== Mus musculus Rtf2 Replication termination factor 2 ==

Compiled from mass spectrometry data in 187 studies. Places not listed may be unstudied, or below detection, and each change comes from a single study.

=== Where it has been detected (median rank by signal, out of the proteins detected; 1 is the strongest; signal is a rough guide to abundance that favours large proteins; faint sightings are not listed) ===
bone marrow inflammatory monocytes	no. 1200 of 6700 (1 study)
BMA3.1A7 cells	no. 2000 of 5500 (1 study)
lymph node T cells	no. 2300 of 7000 (1 study)
bone marrow neutrophils	no. 1700 of 3400 (1 study)
preCFU-E bone marrow progenitors	no. 1900 of 4400 (1 study)
small intestine	no. 2100 of 5200 (1 study)
bone marrow monocytes	no. 1900 of 4100 (1 study)
muscle stem cells	no. 2500 of 6900 (1 study)
KPK cells	no. 1800 of 3700 (1 study)
blood progenitor cells	no. 2800 of 8300 (1 study)
J774A.1 cells	no. 2400 of 5900 (1 study)
N9 microglia	no. 2500 of 6300 (1 study)
natural killer cells	no. 2200 of 4600 (2 studies, 1600 to 2700)
leukemia stem cells	no. 2500 of 6100 (2 studies, 2400 to 2600)
KP-1 cells	no. 2000 of 3600 (1 study)
neural stem cells	no. 2600 of 6000 (2 studies, 1900 to 3400)
E0771 cells	no. 2700 of 6000 (1 study)
RAW264.7 cells	no. 2800 of 6200 (1 study)
CD4+ T cells	no. 3000 of 7100 (6 studies, 2400 to 3800)
macrophages	no. 2600 of 5500 (2 studies, 1900 to 3400)
activated B cells	no. 3200 of 7800 (2 studies, 2800 to 3500)
induced regulatory T cells	no. 2200 of 3800 (1 study)
naive CD8+ T cells	no. 2500 of 4700 (2 studies, 2400 to 2600)
bone marrow	no. 2900 of 6200 (1 study)
skin fibroblasts	no. 2700 of 5400 (1 study)
preMegE bone marrow progenitors	no. 2400 of 4200 (1 study)
spinal cord	no. 3200 of 6900 (1 study)
Hoxb8 progenitor cells	no. 2600 of 4800 (1 study)
MutuDC cells	no. 3100 of 6400 (1 study)
posterior presomitic mesoderm	no. 3300 of 7400 (1 study)
immortalized bone marrow-derived macrophages	no. 2900 of 5700 (2 studies, 2600 to 3300)
IMG microglial cells	no. 3400 of 7700 (2 studies, 3100 to 3800)
femur	no. 3100 of 6200 (1 study)
CD8+ T cells	no. 3200 of 6800 (11 studies, middle half 2800 to 3700)
spinal cord macrophages	no. 3600 of 8400 (1 study)
T-cell blasts	no. 2600 of 4100 (1 study)
NSC-34 cells	no. 3200 of 6300 (1 study)
thymus	no. 3700 of 7900 (2 studies, 2600 to 4800)
anterior presomitic mesoderm	no. 3600 of 7500 (1 study)
retinal progenitor cells	no. 2900 of 4700 (1 study)
large intestine	no. 3600 of 7300 (1 study)
cytotoxic T cells	no. 3400 of 6600 (5 studies, 2800 to 4100)
somites	no. 3700 of 7500 (1 study)
T cells	no. 3200 of 5700 (2 studies, 2600 to 3800)
bone marrow pro/pre-B cells	no. 2800 of 4200 (1 study)
ML-1 cells	no. 3600 of 7000 (1 study)
mini-oocytes	no. 3300 of 6000 (1 study)
liver	no. 3400 of 6200 (17 studies, middle half 2400 to 4100)
spleen	no. 3800 of 7500 (9 studies, middle half 3200 to 5300)
forearm bone	no. 3500 of 6400 (1 study)
embryonic stem cells	no. 3200 of 5300 (19 studies, middle half 2800 to 3700)
microglia	no. 3700 of 6700 (6 studies, 1800 to 4000)
pelvis	no. 3500 of 6100 (1 study)
Ba/F3 cells	no. 3400 of 5700 (1 study)
cortical neurons (Mus musculus with West Nile virus)	no. 3200 of 4800 (1 study)
neuroblastoma tumor	no. 4100 of 8200 (2 studies, 2800 to 5500)
spinal cord neural stem cells	no. 3300 of 5400 (1 study)
retina	no. 3600 of 6100 (5 studies, 2800 to 4400)
bone marrow-derived macrophages	no. 3600 of 6200 (5 studies, 1600 to 4400)
B cells	no. 3800 of 6800 (2 studies, 3400 to 4200)
colon epithelial cells	no. 3900 of 7300 (2 studies, 3600 to 4300)
intestinal organoids	no. 3400 of 5300 (2 studies, 3200 to 3600)
lung tumor	no. 3100 of 4400 (1 study)
neocortex	no. 3300 of 5100 (1 study)
Th2 cells	no. 4000 of 7200 (2 studies, 3400 to 4500)
stomach	no. 4000 of 7100 (1 study)
BV-2 cells	no. 3700 of 6200 (3 studies, 1700 to 3700)
spleen B cells	no. 3600 of 5900 (2 studies, 3400 to 3800)
small cell lung cancer cells	no. 3600 of 5700 (1 study)
hematopoietic progenitor cells	no. 3900 of 6600 (1 study)
B16-F10 cells	no. 4100 of 7400 (1 study)
immortalized macrophages	no. 3400 of 4900 (1 study)
blood myeloid cells	no. 3800 of 6000 (1 study)
podocytes	no. 4200 of 7400 (1 study)
cerebellum	no. 3900 of 6400 (2 studies, 3500 to 4400)
LLC cells	no. 3600 of 5500 (1 study)
lung	no. 4400 of 8000 (2 studies, 3700 to 5200)
gastruloids	no. 3500 of 5000 (1 study)
head	no. 3800 of 5800 (1 study)
MH22a cells	no. 4000 of 6300 (1 study)
embryonic fibroblasts	no. 4300 of 7300 (8 studies, middle half 2800 to 4900)
glomerulus	no. 4000 of 6300 (1 study)
embryo	no. 3800 of 5700 (1 study)
Neuro-2a cells	no. 4300 of 7200 (2 studies, 3900 to 4700)
testis	no. 4700 of 8600 (3 studies, 4500 to 5100)
AML cells	no. 3800 of 5600 (1 study)
glomeruli	no. 5000 of 9700 (1 study)
γδT17 cells	no. 4000 of 6100 (1 study)
embryo head	no. 4400 of 7400 (1 study)
round spermatids	no. 4300 of 7000 (1 study)
gonadal adipose tissue	no. 4100 of 6400 (1 study)
kidney	no. 4700 of 8200 (2 studies, 4000 to 5500)
brain endothelial cells	no. 4400 of 7200 (1 study)
cortical astrocytes	no. 4300 of 6500 (1 study)
splenic red pulp macrophages	no. 4300 of 6400 (1 study)
spermatocytes	no. 4500 of 7000 (1 study)
pluripotent stem cells	no. 4500 of 7000 (1 study)
cortical neurons	no. 4500 of 6900 (1 study)
cultured microglia	no. 4600 of 7000 (1 study)
peritoneal macrophages	no. 4500 of 6800 (1 study)
dorsal root ganglion	no. 5100 of 8800 (2 studies, 4600 to 5700)
C2C12 cells	no. 4700 of 7200 (1 study)
pancreas	no. 5000 of 7900 (1 study)
spermatogonia	no. 4800 of 7300 (1 study)
colon	no. 5300 of 8800 (3 studies, 2000 to 5600)
Hepa 1-6 cells	no. 5400 of 7800 (1 study)
brain	no. 6200 of 10000 (2 studies, 6000 to 6400)
striatum	no. 6200 of 8800 (1 study)

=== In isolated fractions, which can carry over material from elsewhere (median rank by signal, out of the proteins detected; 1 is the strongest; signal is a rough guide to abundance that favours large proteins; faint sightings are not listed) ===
embryonic stem cells, nucleus	no. 1600 of 6700 (1 study)
embryonic stem cells, chromatin	no. 1800 of 7900 (1 study)

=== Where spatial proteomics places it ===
nucleus	liver

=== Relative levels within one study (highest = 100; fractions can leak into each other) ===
microglia 100, BV-2 cells 23, cultured microglia 11
small intestine 100, bone marrow 64, liver 61, spleen 55, down to brain 31

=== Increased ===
LPS + IL-4 stimulation vs naive, in primary B cells from mouse lymph nodes, activated in culture: 4-fold (n=3)
activated vs naive, in primary B cells from mouse lymph nodes: 1.6-fold (n=3)
anti-CD40 + IL-4 (40 h) vs naive, in B cells purified from lymph nodes of adult C57BL/6 mice: 1.8-fold (n=3)
anti-IgM (40 h) vs naive, in B cells purified from lymph nodes of adult C57BL/6 mice: 1.6-fold (n=3)
anti-IgM + anti-CD40 (40 h) vs naive, in B cells purified from lymph nodes of adult C57BL/6 mice: 1.6-fold (n=3)
anti-IgM + anti-CD40 + IL-4 (40 h) vs naive, in B cells purified from lymph nodes of adult C57BL/6 mice: 1.5-fold (n=3)
anti-IgM + IL-4 (40 h) vs naive, in B cells purified from lymph nodes of adult C57BL/6 mice: 2-fold (n=3)
day 3 vs day 0 of reprogramming, wild-type, in mouse embryonic fibroblasts and early iPSC colonies during reprogramming with Yamanaka factors: 1.6-fold (n=3)
24 h activation with anti-CD3/CD28 vs resting, young mice, in naive CD4+ T cells purified from spleens of mice: 2-fold (n=3)
cerulein-induced acute pancreatitis vs sham, in pancreas of mice: 1.6-fold (n=6)
activated (CD11a-positive) vs control (CD11a-negative) CD4+ T cells, in wild-type mice, in flow-sorted splenic CD4+ T cells from Plasmodium chabaudi-infected mice at day 6 of infection: 1.8-fold (n=3)
activated (CD11a-positive) vs control (CD11a-negative) CD4+ T cells, in P2rx7 knockout mice, in flow-sorted splenic CD4+ T cells from Plasmodium chabaudi-infected mice at day 6 of infection: 1.8-fold (n=3)

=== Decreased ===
TLR9 ligand added vs none, in wild-type B cells stimulated with anti-IgM and anti-CD40, in splenic CD23+ B cells from mice, purified and stimulated in vitro: 1.5-fold (n=4)
TLR9 ligand added vs none, in Rock1 knockout B cells stimulated with anti-IgM and anti-CD40, in splenic CD23+ B cells from mice, purified and stimulated in vitro: 1.4-fold (n=4)
CRM12 C. rodentium-attached cells (6 dpi) vs uninfected, in EpCAM+ colonic epithelial cells sorted from distal colon of C57BL/6 mice: 1.4-fold (n=3)
cycloheximide vs none, during 4.5 h anti-CD3 restimulation, wild type, in in vitro activated cytotoxic T lymphocytes from mouse, maintained in IL-2: 2.5-fold (n=4)
cycloheximide vs none, during 4.5 h anti-CD3 restimulation, Usp30 knockout, in in vitro activated cytotoxic T lymphocytes from mouse, maintained in IL-2: 2.3-fold (n=4)
CYLD-deficient vs wild-type, day 3 of reprogramming, in mouse embryonic fibroblasts and early iPSC colonies during reprogramming with Yamanaka factors: 1.9-fold (n=3)
CYLD-deficient vs wild-type, day 4 of reprogramming, in mouse embryonic fibroblasts and early iPSC colonies during reprogramming with Yamanaka factors: 1.5-fold (n=3)
200 nM halofuginone (5 h) vs untreated, in eIF2α S/S cells, in mouse embryonic fibroblasts with wild-type eIF2α (S/S): 1.6-fold (n=2)
200 nM halofuginone (5 h) vs untreated, in eIF2α A/A cells, in mouse embryonic fibroblasts with non-phosphorylatable eIF2α (S51A, A/A): 1.5-fold (n=2)
LPS (12 h) vs untreated, in immortalised bone marrow-derived macrophages (iBMDM) from mice, control sgRNA: 1.5-fold (n=4)
differentiated enterocyte-like state (Wnt inhibition with IWP-2) vs crypt-like state (Wnt stimulation with CHIR99021), in mini-gut organoids grown from mouse Lgr5+ intestinal stem cells in Matrigel: 2-fold (n=3)
differentiated (Wnt inhibition, IWP-2) vs crypt-like (Wnt stimulation, CHIR99021), in mini-gut organoids grown in Matrigel from mouse Lgr5+ intestinal stem cells: 2-fold (n=3)
hepatocyte Tsc1 knockout with RagA GTP vs wild type, in livers of adult female mice after 24 h fasting: 2.1-fold (n=4)
IFN-γ activation vs resting, in phagosomes isolated from RAW264.7 mouse macrophages: 3.2-fold (n=3)
zygotene vs leptotene spermatocytes, in sorted male germ cells from mouse testis: 1.5-fold (n=3)
early pachytene vs zygotene spermatocytes, in sorted male germ cells from mouse testis: 1.8-fold (n=3)

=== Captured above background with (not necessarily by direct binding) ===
HA-IKZF1 wild-type pull-down vs control cells pull-down, in anti-HA pull-downs from mouse B3 pre-B cells: 18-fold (n=3)
MCM2-TurboID pull-down vs control, in streptavidin pull-downs of biotinylated proteins from S-phase synchronized mouse NIH3T3 cells: 3-fold (n=2)
POLE3-TurboID pull-down vs control, in streptavidin pull-downs of biotinylated proteins from S-phase synchronized mouse NIH3T3 cells: 7.4-fold (n=2)

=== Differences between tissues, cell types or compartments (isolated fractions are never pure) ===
kidney vs brain, in Mus musculus: 1.4-fold higher (n=2)
liver vs brain, in Mus musculus: 1.7-fold higher (n=2)
preCFU-E vs preMegE, both wild type, in Mus musculus: 1.6-fold higher (n=3)